## FAD-binding PCMH-type domain-containing protein (PLEOSDRAFT_1087183) in Pleurotus ostreatus [A0A067N6J9]

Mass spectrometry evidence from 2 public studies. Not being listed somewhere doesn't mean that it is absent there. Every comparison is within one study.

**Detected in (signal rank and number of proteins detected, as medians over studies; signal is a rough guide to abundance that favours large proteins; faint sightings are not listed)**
  cultured cells [rank 940 of 3500 (2 studies, 570 to 1300)]

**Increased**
  70% glucose/30% xylose vs glucose only as carbon source [Pleurotus ostreatus mycelium grown in submerged culture]: 1.7x (n=2)
  30% glucose/70% xylose vs glucose only as carbon source [Pleurotus ostreatus mycelium grown in submerged culture]: 3.6x (n=2)